== PI 30:1 ==

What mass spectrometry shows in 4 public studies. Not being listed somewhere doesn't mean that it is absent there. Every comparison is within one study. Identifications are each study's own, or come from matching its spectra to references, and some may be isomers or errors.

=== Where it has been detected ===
HEK293 cells (Homo sapiens) [1 study]
hepatocytes (Homo sapiens) [1 study]
Neuro2A cells (Mus musculus) [1 study]

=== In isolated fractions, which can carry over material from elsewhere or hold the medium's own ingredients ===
corpus luteum, lipid droplets (Bos taurus) [1 study]

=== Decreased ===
fatty acid-enriched medium vs untreated [cultured primary human hepatocytes]: 4× (n=4)